# Rattus norvegicus Specc1l (Cytospin-A)

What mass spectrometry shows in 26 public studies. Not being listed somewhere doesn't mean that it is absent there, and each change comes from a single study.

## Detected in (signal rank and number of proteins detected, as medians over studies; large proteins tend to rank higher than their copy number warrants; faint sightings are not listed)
bone marrow mesenchymal stromal cells; #2000 of 7300 (1 study)
heart; #2300 of 6500 (2 studies, 2200 to 2300)
lung; #2000 of 5100 (3 studies, 1400 to 2200)
heart primordium; #2400 of 7200 (1 study)
neurointermediate lobe of pituitary; #2800 of 7400 (2 studies, 2300 to 3300)
cardiomyocytes; #2600 of 5500 (1 study)
R28 cells; #2300 of 4200 (1 study)
INS-1E cells; #4000 of 10000 (1 study)
astrocytes; #2400 of 3700 (1 study)
primitive heart tube; #3400 of 7100 (1 study)
nucleus accumbens; #3200 of 5900 (2 studies, 2500 to 3900)
cortical neurons; #3000 of 4700 (1 study)
spinal cord; #3600 of 6600 (3 studies, 3400 to 3800)
Sertoli cells; #3000 of 4400 (1 study)
glomerulus; #3700 of 6200 (1 study)
hippocampus; #5300 of 8500 (2 studies, 5100 to 5600)

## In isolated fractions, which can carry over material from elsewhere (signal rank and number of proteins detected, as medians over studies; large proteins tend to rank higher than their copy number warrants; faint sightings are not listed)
INS-1E cells, nucleus; #720 of 9300 (1 study)

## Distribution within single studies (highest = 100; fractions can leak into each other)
lung 100, kidney 15, testis 12
fractions of INS-1E cells: nucleus 100, whole 6, membranes 4, cytoplasm 2

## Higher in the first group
bile acid diet (1% w/w, 10 days) vs control diet, in colonic epithelial cells isolated from male Wistar Munich rats: 1.3-fold (n=5)

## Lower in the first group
7-day myotubes vs undifferentiated myoblasts, in membrane-enriched fraction of rat L6 myoblast cell line differentiated into myotubes: 1.3-fold (n=3)

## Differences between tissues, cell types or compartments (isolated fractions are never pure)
cytoplasm vs total lysate, in Rattus norvegicus INS-1E cells: 3.8-fold lower (n=3)
membrane fraction vs total lysate, in Rattus norvegicus INS-1E cells: 1.9-fold lower (n=3)
nucleus vs total lysate, in Rattus norvegicus INS-1E cells: 15-fold higher (n=3)
kidney vs lung, in Rattus norvegicus: 5.8-fold lower (n=8, technical repeats)
lung vs kidney, in Rattus norvegicus: 6.1-fold higher (n=4)

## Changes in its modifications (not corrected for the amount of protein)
S888 phosphorylation (Q2KN99): DNP vs untreated, in differentiated rat L6 myotubes: 2.5-fold higher (n=4)
S888 phosphorylation (Q2KN99): thapsigargin vs untreated, in differentiated rat L6 myotubes: 1.7-fold higher (n=4)
S888 phosphorylation (Q2KN99): hyperosmotic stress vs untreated, in differentiated rat L6 myotubes: 5.1-fold higher (n=3)